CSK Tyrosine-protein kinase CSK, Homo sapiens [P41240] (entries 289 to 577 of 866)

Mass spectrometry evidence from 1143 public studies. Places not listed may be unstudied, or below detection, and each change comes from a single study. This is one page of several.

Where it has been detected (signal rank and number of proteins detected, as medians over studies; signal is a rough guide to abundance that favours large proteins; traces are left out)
- A549 cells — rank 1600 of 6400 (25 studies, middle half 1500 to 2100)
- colorectal tumor — rank 1500 of 5100 (4 studies, 1100 to 1900)
- LM2 cells — rank 1800 of 7400 (1 study)
- cortical organoids — rank 1400 of 4900 (4 studies, 1200 to 1500)
- brain microvascular endothelial cells — rank 1400 of 4900 (5 studies, 1200 to 2400)
- hematopoietic stem cells — rank 1200 of 3500 (1 study)
- glioma stem cells — rank 1700 of 7000 (3 studies, 1500 to 2100)
- HEK293A cells — rank 1400 of 4400 (1 study)
- Calu-3 cells (Homo sapiens with Severe acute respiratory syndrome coronavirus 2) — rank 1800 of 7400 (4 studies, 1200 to 2700)
- dermal microvascular endothelial cells — rank 1700 of 6700 (2 studies, 720 to 2700)
- HaCaT cells (Homo sapiens with Human alphaherpesvirus 1) — rank 1600 of 5800 (1 study)
- neural progenitor cells — rank 1800 of 7300 (3 studies, 1700 to 1800)
- BT-20 cells — rank 1600 of 6000 (2 studies)
- DU145 cells — rank 1600 of 6200 (2 studies, 1500 to 1800)
- kidney tubular epithelial cells — rank 2000 of 9200 (1 study)
- A549 cells (Homo sapiens with Influenza A virus) — rank 1800 of 7100 (4 studies, 1400 to 3200)
- neural stem cells — rank 1900 of 8400 (2 studies, 1700 to 2100)
- limbal epithelial stem cells — rank 1300 of 4100 (1 study)
- iPSC-derived cardiomyocytes — rank 1600 of 6000 (7 studies, 1200 to 2900)
- liver metastasis — rank 1800 of 7000 (1 study)
- A549 cells (Homo sapiens with Influenza B virus) — rank 1500 of 5300 (1 study)
- SUM159PT cells — rank 1600 of 5600 (5 studies, 1000 to 2000)
- thoracic aorta — rank 1800 of 6800 (1 study)
- osteosarcoma cells — rank 1800 of 7100 (1 study)
- RPE1 cells — rank 1500 of 4600 (3 studies, 1300 to 2400)
- dermal lymphatic endothelial cells — rank 1500 of 4600 (1 study)
- BT-549 cells — rank 1800 of 7000 (3 studies, 1700 to 2400)
- coronary artery smooth muscle cells — rank 1400 of 4000 (1 study)
- MCF7-TR cells — rank 770 of 1300 (1 study)
- placenta barrier model — rank 1800 of 7000 (1 study)
- cholangiocytes — rank 1900 of 7500 (1 study)
- MDA-MB-468 cells — rank 1700 of 6200 (4 studies, 910 to 1900)
- brain organoids (Homo sapiens with Oropouche virus) — rank 1600 of 5200 (1 study)
- KM12C cells — rank 1800 of 6800 (1 study)
- skull bone marrow — rank 1400 of 4300 (1 study)
- iPSC-derived midbrain progenitor cells — rank 1800 of 6700 (1 study)
- T24 cells — rank 1400 of 4400 (4 studies, 810 to 1900)
- U2OS cells — rank 1800 of 6500 (14 studies, middle half 1300 to 2300)
- VCaP cells — rank 1700 of 6300 (2 studies, 1600 to 1900)
- pancreatic neuroendocrine neoplasm — rank 1800 of 7000 (1 study)
- breast — rank 1800 of 6600 (2 studies, 1400 to 2200)
- SCC13 cells — rank 1400 of 4400 (1 study)
- intervertebral disc (Homo sapiens with Mycobacterium tuberculosis) — rank 820 of 1400 (1 study)
- KURAMOCHI cells — rank 1600 of 5100 (1 study)
- ARPE-19 cells — rank 1800 of 6600 (2 studies)
- HaCaT cells — rank 1900 of 7100 (4 studies, 1600 to 2400)
- KM12 cells — rank 1600 of 5500 (2 studies, 1600 to 1700)
- acute myeloid leukemia cells — rank 1500 of 4300 (1 study)
- DAOY cells — rank 1700 of 5900 (2 studies, 1700 to 1800)
- dermal fibroblasts — rank 1700 of 5700 (8 studies, middle half 1400 to 2100)
- T47D cells — rank 1500 of 4300 (8 studies, middle half 1200 to 1600)
- ventricular zone — rank 1100 of 2600 (1 study)
- K562 cells — rank 1700 of 6000 (22 studies, middle half 1200 to 2100)
- tear fluid — rank 1200 of 3100 (4 studies, 1100 to 1400)
- SK-N-BE(2) cells — rank 1800 of 6600 (2 studies, 1300 to 2300)
- surgical drain fluid — rank 920 of 1700 (1 study)
- occipital artery — rank 1500 of 4200 (1 study)
- BJ-5ta cells — rank 1800 of 6400 (1 study)
- LNCaP-abl cells — rank 980 of 1900 (1 study)
- primary hepatocytes — rank 1700 of 5400 (2 studies, 1400 to 2000)
- cerebral organoids — rank 1800 of 6500 (6 studies, 1200 to 2600)
- RS4;11 cells — rank 1700 of 5800 (1 study)
- BT40 cells — rank 1600 of 4600 (1 study)
- colon organoids — rank 1600 of 4800 (2 studies, 1200 to 2000)
- circulating osteoprogenitor cells — rank 1200 of 2900 (1 study)
- lung tumor — rank 1600 of 4700 (5 studies, 640 to 2400)
- A431 cells — rank 1800 of 6200 (4 studies, 1400 to 3100)
- intestinal organoid monolayers (Homo sapiens with microbial community) — rank 1800 of 6300 (1 study)
- SW1990 cells — rank 2000 of 7000 (1 study)
- choroid plexus organoids — rank 1900 of 6300 (1 study)
- Panc 10.05 cells — rank 1700 of 5500 (1 study)
- cultured adipocytes — rank 1800 of 6000 (1 study)
- Huh7 cells — rank 2000 of 7500 (8 studies, middle half 1500 to 2600)
- neuroepithelial stem cells — rank 1300 of 3200 (1 study)
- kidney tubules — rank 1700 of 5000 (1 study)
- SW1463 cells — rank 2200 of 8600 (1 study)
- 1BR3-hTERT cells — rank 2000 of 7400 (1 study)
- LPS141 cells — rank 1900 of 6600 (1 study)
- lung — rank 1600 of 4700 (7 studies, 1000 to 2100)
- MCF10A cells — rank 1900 of 6300 (7 studies, 860 to 4100)
- Huh1 cells — rank 1800 of 5900 (2 studies, 1200 to 2400)
- U251 cells — rank 1700 of 5400 (3 studies, 980 to 2100)
- N/TERT keratinocytes — rank 1600 of 4700 (1 study)
- sonicate fluid — rank 1200 of 2700 (1 study)
- CaOV3 cells — rank 1700 of 5000 (1 study)
- HMC3 cells — rank 2100 of 8100 (2 studies, 2000 to 2300)
- SW480 and SW620 cells — rank 1400 of 3700 (1 study)
- SUP-T1 cells — rank 1200 of 2700 (2 studies, 1200 to 1300)
- OECM-1 cells — rank 2000 of 6700 (1 study)
- Expi293F cells — rank 1400 of 3400 (1 study)
- exocrine pancreas parenchyma — rank 1200 of 2500 (1 study)
- prefrontal cortex — rank 2200 of 8500 (1 study)
- olfactory neuroepithelial cells — rank 1300 of 2900 (1 study)
- midbrain organoids — rank 1600 of 4400 (2 studies, 1500 to 1700)
- GAMG cells — rank 2000 of 7000 (2 studies, 1700 to 2300)
- iPSC-derived cardiac cells — rank 2000 of 6800 (1 study)
- osteoblasts — rank 2000 of 7100 (1 study)
- astrocytes — rank 1500 of 4000 (3 studies, 1400 to 3500)
- neural stem cell spheroids — rank 1300 of 2600 (1 study)
- JJN-3 cells — rank 2200 of 8400 (1 study)
- luminal progenitor cells — rank 1900 of 5800 (1 study)
- DKFZ-BT40 cells — rank 1800 of 5600 (1 study)
- patient-derived tumoroids — rank 2000 of 6600 (1 study)
- NCH82 cells — rank 1200 of 2600 (1 study)
- iPSC-derived podocytes — rank 1400 of 3400 (1 study)
- bone marrow mesenchymal stem cells — rank 1800 of 5500 (2 studies, 1800 to 1900)
- BxPC-3 cells — rank 1400 of 3400 (2 studies)
- BLM cells — rank 2200 of 7700 (1 study)
- NIH:OVCAR-3 cells — rank 1700 of 4900 (1 study)
- SK-MEL-2 cells — rank 2000 of 6600 (1 study)
- gastric tumor stroma — rank 970 of 1500 (1 study)
- testis — rank 1900 of 5700 (1 study)
- ileum — rank 1500 of 3500 (1 study)
- WPMY-1 cells — rank 1400 of 3100 (1 study)
- metastatic tumor — rank 1100 of 2100 (1 study)
- differentiated neurons — rank 1400 of 3200 (1 study)
- KM12SM cells — rank 2000 of 6700 (1 study)
- olfactory mucosa — rank 1400 of 3300 (1 study)
- dental pulp stem cells — rank 1700 of 4400 (1 study)
- teratoma — rank 1500 of 3400 (1 study)
- COR-L24 cells — rank 2300 of 8500 (1 study)
- A549-ACE2 cells (Homo sapiens with Severe acute respiratory syndrome coronavirus 2) — rank 1900 of 5700 (3 studies, 1600 to 2600)
- AMO-1 cells — rank 1600 of 3900 (2 studies, 1500 to 1700)
- fibroblasts (Homo sapiens with Murine respirovirus) — rank 2200 of 7300 (1 study)
- colorectal adenoma — rank 1800 of 5200 (2 studies, 1500 to 2100)
- Hep3B2.1-7 cells — rank 2000 of 6600 (1 study)
- AC16 cells (Homo sapiens with Severe acute respiratory syndrome coronavirus 2) — rank 1700 of 4400 (1 study)
- LNCaP cells — rank 2000 of 6100 (6 studies, 890 to 2700)
- keratinocytes — rank 1600 of 4100 (4 studies, 620 to 2300)
- H4 cells — rank 1800 of 5100 (1 study)
- CA1 region of hippocampus — rank 1900 of 5300 (1 study)
- SeAx cells — rank 1500 of 3500 (1 study)
- DKFZ-BT66 cells — rank 1900 of 5700 (1 study)
- brain — rank 1800 of 5100 (3 studies, 1200 to 2200)
- colon mucosa — rank 1700 of 4200 (3 studies, 1600 to 1900)
- pancreatic cancer cells — rank 2200 of 7000 (2 studies, 1900 to 2500)
- kidney cortex — rank 1500 of 3600 (2 studies, 280 to 2800)
- pancreatic duct-like organoids — rank 1900 of 5200 (2 studies, 1700 to 2000)
- DLD-1 cells — rank 2100 of 6600 (5 studies, 1800 to 3800)
- oral squamous cell carcinoma tissue — rank 1100 of 1700 (1 study)
- Huh7 cells (Homo sapiens with SARS coronavirus) — rank 2100 of 6500 (1 study)
- synovial fibroblasts — rank 2000 of 6000 (1 study)
- esophageal epithelium — rank 1300 of 2500 (1 study)
- iPSC-derived retinal pigment epithelium — rank 2300 of 7600 (1 study)
- PC-3 cells — rank 2100 of 6600 (8 studies, middle half 1900 to 2400)
- retinal pigment epithelium — rank 2200 of 7100 (1 study)
- SK-N-BE(2)-C cells — rank 1800 of 4700 (1 study)
- HBEC3-KT cells — rank 1800 of 4600 (1 study)
- BE(2)-C cells — rank 1900 of 5400 (2 studies, 1800 to 2100)
- HCCLM3 cells — rank 2000 of 5800 (1 study)
- thyroid gland — rank 1700 of 4100 (2 studies, 1600 to 1700)
- Huh7 xenograft tumor (Homo sapiens with Mus musculus) — rank 1700 of 4400 (1 study)
- fibroblastic foci — rank 1400 of 2700 (1 study)
- OKF6/TERT1 cells — rank 1700 of 4100 (1 study)
- SK-N-SH cells (Homo sapiens with Severe acute respiratory syndrome coronavirus 2) — rank 1800 of 4600 (1 study)
- AML blasts — rank 2000 of 5800 (2 studies, 810 to 3200)
- thrombus — rank 1300 of 2300 (1 study)
- KM12L4a cells — rank 2000 of 5600 (1 study)
- urothelial cells (Homo sapiens with BK polyomavirus) — rank 2300 of 7500 (1 study)
- H1299 cells — rank 2300 of 7300 (3 studies, 2100 to 3900)
- AC16 cells — rank 2100 of 6500 (2 studies, 1800 to 2500)
- renal proximal tubular epithelial cells — rank 2300 of 7500 (1 study)
- SW48 cells — rank 1600 of 3400 (1 study)
- SKOV3-IP1 cells — rank 2100 of 6300 (1 study)
- urothelial cells — rank 2300 of 7500 (1 study)
- pluripotent stem cells — rank 2000 of 5600 (1 study)
- anterior lens capsule — rank 2000 of 5500 (1 study)
- 143B cells — rank 1800 of 4500 (1 study)
- stem cell-derived cardiomyocyte aggregates — rank 1700 of 4000 (1 study)
- A549 cells (Homo sapiens with Human adenovirus C serotype 5) — rank 2000 of 5600 (1 study)
- meninges — rank 1500 of 3100 (1 study)
- aortic valve — rank 1700 of 3800 (1 study)
- pancreatic stroma — rank 2000 of 5300 (1 study)
- fibroblasts — rank 2200 of 6800 (5 studies, 2200 to 2900)
- HLE-B3 cells — rank 1900 of 4600 (1 study)
- A431/CCKBR cells — rank 1600 of 3500 (1 study)
- cartilage chondrocytes — rank 1500 of 3100 (1 study)
- colorectal cancer organoids — rank 2200 of 6300 (2 studies, 1600 to 2700)
- HCT116 cells — rank 2100 of 5900 (26 studies, middle half 1900 to 2400)
- HepG2 cells — rank 2200 of 6400 (18 studies, middle half 2000 to 2400)
- colon — rank 1800 of 4400 (6 studies, 1300 to 2100)
- OE19 cells — rank 1600 of 3200 (1 study)
- iPSC-derived cardiomyocyte differentiation culture — rank 1800 of 4400 (1 study)
- MDA-MB-231 cells — rank 2000 of 5300 (24 studies, middle half 1500 to 2300)
- TT cells — rank 2500 of 8100 (1 study)
- NCI-H1975 cells — rank 2500 of 7900 (1 study)
- A549-ACE2 cells — rank 2100 of 5700 (3 studies, 1600 to 2800)
- embryoid bodies — rank 2400 of 7200 (1 study)
- prostate cancer organoids — rank 2400 of 7100 (1 study)
- pericytes — rank 2300 of 6500 (1 study)
- enteroids — rank 2200 of 6300 (1 study)
- PNT1A cells — rank 2000 of 5300 (1 study)
- AGS cells — rank 2000 of 5300 (3 studies, 1900 to 2300)
- SNU-387 cells — rank 2200 of 6300 (2 studies)
- induced pluripotent stem cells — rank 2500 of 7800 (13 studies, middle half 1800 to 2700)
- renal proximal tubular epithelial cells (Homo sapiens with BK polyomavirus) — rank 2500 of 7500 (1 study)
- H1792 cells — rank 1500 of 2900 (1 study)
- low-grade serous ovarian cancer cells — rank 1700 of 3400 (1 study)
- NCI-H2030 cells — rank 2100 of 5600 (2 studies, 2000 to 2300)
- mural thrombus — rank 1200 of 1700 (1 study)
- meibomian gland carcinoma cells — rank 1800 of 3800 (1 study)
- foreskin fibroblasts — rank 2100 of 5100 (2 studies, 1700 to 2400)
- SK-BR-3 cells — rank 2100 of 5600 (3 studies, 550 to 3000)
- PANC-1 and stellate cell co-culture — rank 1300 of 2000 (1 study)
- Ewing sarcoma cells — rank 2500 of 7300 (1 study)
- 3D bone model — rank 1700 of 3300 (1 study)
- MIA PaCa-2 cells — rank 2300 of 6100 (8 studies, middle half 2100 to 2800)
- 22Rv1 cells — rank 2100 of 5200 (7 studies, 980 to 3300)
- NCI-H929 cells — rank 2700 of 8500 (1 study)
- NBL-S cells — rank 1800 of 3900 (1 study)
- femoral artery — rank 1800 of 3600 (1 study)
- HFF-1 cells — rank 2100 of 5400 (3 studies, 1600 to 2900)
- embryonic stem cells — rank 2600 of 8100 (4 studies, 1700 to 3400)
- jejunal mucosa — rank 2300 of 6400 (1 study)
- brainstem — rank 1900 of 4000 (1 study)
- HPAC cells — rank 2300 of 6100 (1 study)
- Tig120 fibroblasts — rank 1700 of 3500 (1 study)
- patient-derived glioblastoma cells — rank 1900 of 4100 (1 study)
- Calu-3 cells — rank 2600 of 7400 (2 studies, 1600 to 3600)
- epidermis — rank 1300 of 1900 (1 study)
- iPSC-derived astrocytes — rank 2500 of 6800 (4 studies, 1300 to 3500)
- HFE145 cells — rank 1500 of 2400 (1 study)
- epidermis of skin equivalent — rank 1800 of 3700 (1 study)
- HUVEC-CS cells — rank 2300 of 5900 (1 study)
- colon goblet cells — rank 2500 of 6800 (1 study)
- liver — rank 2100 of 4800 (16 studies, middle half 1700 to 2300)
- HK-2 cells (Homo sapiens with Severe acute respiratory syndrome coronavirus 2) — rank 2000 of 4300 (1 study)
- SK-N-BE(2) cells (Homo sapiens with Human alphaherpesvirus 3) — rank 2200 of 5600 (1 study)
- left atrium — rank 2200 of 5300 (1 study)
- Huh7 cells (Homo sapiens with MERS coronavirus) — rank 2500 of 6900 (1 study)
- WM-266-4 cells — rank 1500 of 2500 (1 study)
- SCaBER cells — rank 2200 of 5400 (1 study)
- urinary bladder — rank 2000 of 4600 (1 study)
- SW480 cells — rank 2500 of 6900 (7 studies, 1200 to 4000)
- HD-MB03 cells — rank 2000 of 4300 (2 studies, 1700 to 2300)
- gastric cancer cell lines — rank 2600 of 7500 (1 study)
- ovarian carcinoma — rank 2000 of 4400 (1 study)
- olfactory bulb — rank 1700 of 3000 (2 studies)
- skin — rank 1900 of 4100 (6 studies, 1400 to 2900)
- HMEC-1 cells — rank 1800 of 3300 (1 study)
- bone marrow mesenchymal stromal cells — rank 2100 of 4800 (2 studies, 2000 to 2300)
- NCI-H23 cells — rank 2400 of 6100 (2 studies, 2300 to 2400)
- KGN cells — rank 2100 of 4600 (2 studies, 1800 to 2300)
- trophoblast stem cells — rank 2200 of 5200 (2 studies, 2100 to 2300)
- jejunal enterocytes — rank 2400 of 6200 (1 study)
- substantia nigra — rank 2200 of 5000 (2 studies, 2000 to 2400)
- kidney tubulointerstitium — rank 2500 of 6800 (1 study)
- stem cell-derived cerebral organoids — rank 2300 of 5600 (1 study)
- lung microvascular endothelial cells — rank 2100 of 4600 (1 study)
- honeycomb cyst airway — rank 1800 of 3500 (1 study)
- placenta — rank 1600 of 2500 (1 study)
- SGBS preadipocytes — rank 1600 of 2600 (1 study)
- glioblastoma stem cells — rank 1800 of 3400 (1 study)
- SK-OV-3 cells — rank 2200 of 4800 (3 studies, 1800 to 2200)
- exocrine pancreas — rank 2400 of 5800 (2 studies, 1500 to 3300)
- OMM2.5 cells — rank 1800 of 3400 (1 study)
- skin fibroblasts — rank 2100 of 4400 (7 studies, 990 to 4000)
- transplanted colon organoids — rank 2100 of 4700 (1 study)
- intestinal epithelial cell monolayers — rank 2300 of 5500 (1 study)
- appendix — rank 1400 of 2000 (1 study)
- epithelium overlying fibroblastic foci — rank 1600 of 2500 (1 study)
- pancreatic ductal adenocarcinoma xenograft (Homo sapiens with Mus musculus) — rank 1700 of 2800 (1 study)
- right atrium — rank 2300 of 5200 (2 studies, 2200 to 2400)
- 2102Ep cells — rank 1800 of 3200 (1 study)
- pancreatic islets — rank 2400 of 5800 (2 studies, 1800 to 3000)
- pericytes (Homo sapiens with Human immunodeficiency virus 1 with Severe acute respiratory syndrome coronavirus 2) — rank 2600 of 6500 (1 study)
- uterine fluid — rank 1600 of 2400 (1 study)
- myocardium — rank 2500 of 6000 (1 study)
- HFFF-TERT fibroblasts (Homo sapiens with human cytomegalovirus) — rank 2400 of 5800 (1 study)
- melanoma tumor — rank 1700 of 2700 (1 study)
- brainstem organoids — rank 1800 of 3000 (1 study)
- HPDE cells — rank 1600 of 2500 (1 study)
- pericytes (Homo sapiens with Severe acute respiratory syndrome coronavirus 2) — rank 2600 of 6500 (1 study)
- colon cancer cells — rank 2500 of 6100 (1 study)
- heart left ventricle — rank 2400 of 5500 (3 studies, 1500 to 3000)
- Capan-2 cells — rank 2300 of 4900 (1 study)
- tumor pericytes — rank 2400 of 5600 (1 study)
- small airway — rank 1700 of 2600 (1 study)
- left ventricle — rank 2500 of 5600 (4 studies, 1800 to 2900)
- AsPC-1 cells — rank 2400 of 5300 (2 studies, 2200 to 2600)
- temporal artery — rank 2100 of 4200 (1 study)
- bronchial epithelial cells (Homo sapiens with Severe acute respiratory syndrome-related coronavirus) — rank 2400 of 5400 (1 study)
- VL-17A cells — rank 2600 of 6100 (1 study)
- Caco-2 cells (Homo sapiens with Severe acute respiratory syndrome coronavirus 2) — rank 2400 of 5100 (4 studies, 2200 to 2800)
- OVCAR-3 cells — rank 3100 of 8700 (2 studies, 1500 to 4700)
- paraganglioma — rank 2000 of 3500 (1 study)
- high-grade glioma — rank 2000 of 3500 (2 studies, 1200 to 2800)
- SK-HEP-1 cells — rank 2000 of 3600 (1 study)
- stratum corneum — rank 2000 of 3500 (1 study)